Title: Proteome of cultured rat astrocytes (control cells from an Igh6 CRISPR–Cas9 experiment) (rows 1–203 of 3663)

Rat astrocytes grown in culture served as the unedited controls for an experiment in which CRISPR–Cas9 was used to knock out Igh6. This gene encodes the constant heavy chain of IgG2B, an immunoglobulin the study reports is made by astrocytes themselves. Whole-cell protein extracts were digested with trypsin and measured by label-free shotgun proteomics.

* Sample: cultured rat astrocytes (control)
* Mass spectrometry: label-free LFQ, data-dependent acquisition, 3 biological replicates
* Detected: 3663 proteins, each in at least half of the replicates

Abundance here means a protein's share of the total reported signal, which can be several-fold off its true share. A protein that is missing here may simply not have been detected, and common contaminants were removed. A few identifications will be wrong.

Gene	Accession	Amount (%)
Actg1	P63259	3
Ahnak	A0A0G2JUA5	1.9
Hspa8	P63018	1.5
Flna	C0JPT7	1.4
Vim	P31000	1.4
H4c2	P62804	1.4
Anxa1	P07150	1.2
Myh9	Q62812	1.2
Tubb4b	Q6P9T8	1.2
Eef1a1	P62630	1.1
Hsp90ab1	P34058	1.1
Tuba1b	Q6P9V9	1.1
Serpinh1	Q5RJR9	0.95
Gapdh	P04797	0.9
Pkm	P11980	0.83
Eef2	P05197	0.81
Actn1	Q9Z1P2	0.8
Ppia	P10111	0.76
Anxa2	Q07936	0.69
Hspa5	P06761	0.66
H2aj/H2ac25	A9UMV8	0.63
Hist1h2bl	Q00715	0.61
Pdia3	P11598	0.59
Prdx1	Q63716	0.57
Plec	P30427	0.51
Nme2	P19804	0.48
Eef1g	Q68FR6	0.47
Txn	P11232	0.46
P4hb	P04785	0.46
Lmna	P48679	0.45
Hsp90aa1	P82995	0.44
Hsp90b1	Q66HD0	0.43
Tubb5	P69897	0.39
Ldha	P04642	0.39
Tln1	G3V852	0.39
Hnrnpa2b1	A7VJC2	0.39
Eno1	P04764	0.37
Dync1h1	P38650	0.36
Vcp	P46462	0.36
Atp5f1b	P10719	0.35
Tpm1	P04692	0.35
Cltc	P11442	0.34
Cfl1	P45592	0.33
Mdh2	P04636	0.33
Fasn	P12785	0.32
Calr	P18418	0.31
Pgk1	P16617	0.3
Vcl	P85972	0.3
Rack1	P63245	0.29
Hspd1	P63039	0.29
Flnb	D4A8D5	0.29
Pdia6	Q63081	0.29
Myl6	Q64119	0.28
Tpi1	P48500	0.28
Rps27a/Uba52/Ubb/…	P62982	0.28
Eif4a1	Q6P3V8	0.26
Lgals1	P11762	0.26
Hmgb1	P63159	0.25
Stip1	O35814	0.24
Msn	O35763	0.24
Ddx5	Q6AYI1	0.24
Atp5f1a	P15999	0.24
Gdi2	P50399	0.24
Pfn1	P62963	0.24
Tagln2	Q5XFX0	0.23
Anxa5	P14668	0.23
Actn4	Q9QXQ0	0.23
Snd1	Q66X93	0.23
Col1a1	P02454	0.23
Rpsa	P38983	0.23
Rpl4	P50878	0.23
Aldoa	P05065	0.23
H1f2	A0A0G2K654	0.22
Pabpc1	Q9EPH8	0.22
Ywhae	P62260	0.22
Cct8	D4ACB8	0.21
Cct2	Q5XIM9	0.21
Rps3	P62909	0.21
Cct3	Q6P502	0.21
Sptan1	P16086	0.2
Pebp1	P31044	0.2
Pgam1	P25113	0.2
Anxa6	P48037	0.2
Ppib	P24368	0.19
Eif5a	Q3T1J1	0.19
Hnrnpab	Q9QX80	0.19
Rplp0	P19945	0.19
Eprs1	A0A0G2JZI2	0.19
Hnrnpk	P61980	0.18
Eef1d	Q68FR9	0.18
Rrbp1	F1M853	0.18
Calm3/Calm2/Calm1	P0DP31	0.18
Tagln	P31232	0.18
Myof	D4ACN7	0.17
Flnc	D3ZHA0	0.17
Tpm4	P09495	0.17
Ran/Rasl2-9	P62828	0.17
Rps8	P62243	0.17
Rpl7a	P62425	0.17
Ganab	D3ZAN3	0.16
Hnrnpa1	P04256	0.16
Myh10	Q9JLT0	0.16
Kpnb1	P52296	0.16
Rpl12	P23358	0.16
Ncl	P13383	0.16
Pls3	Q63598	0.16
Cct5	Q68FQ0	0.16
Uba1	Q5U300	0.16
Dpysl2	P47942	0.15
Pdlim1	P52944	0.15
Rlc-a	P13832	0.15
Hsph1	Q66HA8	0.15
Copa	G3V6T1	0.15
Hspa9	P48721	0.15
Tpm3	Q63610	0.15
Psip1	Q812D1	0.15
Rps4x	P62703	0.15
Arhgdia	Q5XI73	0.15
Rps9	P29314	0.15
Tcp1	P28480	0.15
Fdps	P05369	0.14
Sptbn1	G3V6S0	0.14
Hnrnpa3	Q6URK4	0.14
Prdx4	Q9Z0V5	0.14
Cct4	Q7TPB1	0.14
Eef1b2	A6IPG1	0.14
Ddb1	Q9ESW0	0.14
Pa2g4	Q6AYD3	0.14
Hspa4	O88600	0.14
Cse1l	D3ZPR0	0.14
Slc25a4	Q05962	0.14
Oat	P04182	0.13
Itgb1	P49134	0.13
Pgm1	P38652	0.13
Rps25	P62853	0.13
Rpl5	P09895	0.13
Cct7	D4AC23	0.13
Hnrnpu	Q6IMY8	0.13
Gstp1	P04906	0.13
Rnh1	P29315	0.13
Iqgap1	B5DFH1	0.12
Ywhaz	P63102	0.12
Tmsb4x	P62329	0.12
Tpt1	P63029	0.12
Psat1	A0A0G2K931	0.12
Syncrip	Q7TP47	0.12
Rps11	P62282	0.12
Rpn1	P07153	0.12
Hdlbp	Q9Z1A6	0.12
Rplp2	P02401	0.12
Aco2	Q9ER34	0.12
Cald1	Q62736	0.12
Calu	G3V6S3	0.12
Mdh1	O88989	0.12
Lrrc59	Q5RJR8	0.12
Wdr1	Q5RKI0	0.12
Hspe1	P26772	0.11
Pdia4	P38659	0.11
Prdx2	P35704	0.11
Vdac1	Q9Z2L0	0.11
Cct6a	Q3MHS9	0.11
Atp1a1	P06685	0.11
Tmpo	Q62733	0.11
Sod1	P07632	0.11
Rps3a	P49242	0.11
Gpi	Q6P6V0	0.11
Fn1	P04937	0.11
Atic	O35567	0.11
Rps16	P62250	0.11
Lrp1	G3V928	0.1
Nap1l1	Q9Z2G8	0.1
Canx	P35565	0.1
Rps15a	P62246	0.1
Rpl9	P17077	0.1
Hyou1	Q63617	0.1
Cand1	P97536	0.1
Eif3a	Q1JU68	0.1
Septin11	B3GNI6	0.1
Copg1	Q4AEF8	0.1
Aldh7a1	Q64057	0.1
Pcbp2	Q6AYU2	0.1
Rps13	P62278	0.1
Dbi	P11030	0.1
Rps5	P24050	0.1
Septin2	Q91Y81	0.099
Tubb6	Q4QQV0	0.099
Dpysl3	Q62952	0.099
Ptbp1	Q00438	0.099
Phgdh	O08651	0.098
Csrp1	P47875	0.098
Got2	P00507	0.098
Rpl6	P21533	0.098
Rps12	P63324	0.097
Rps19	P17074	0.097
Copb1	P23514	0.097
Akr1b1	P07943	0.096
Ap2a2	P18484	0.095
Nherf1	Q9JJ19	0.094
Ddx39b	Q63413	0.094
Gcn1	F1LRI5	0.094
Ehd1	Q641Z6	0.093
Col1a2	P02466	0.093
Rcn1	D3ZUB0	0.093

Cytoskeletal proteins such as cytoplasmic actin, filamin, vimentin, non-muscle myosin-9 and tubulins rank near the top, together with AHNAK and chaperones such as HSC70 and HSP90, with glycolytic enzymes close behind. This is the usual profile of proliferating cells in culture. High vimentin and annexins A1 and A2 fit astrocytes grown in vitro, which tend to take on a reactive, flattened phenotype.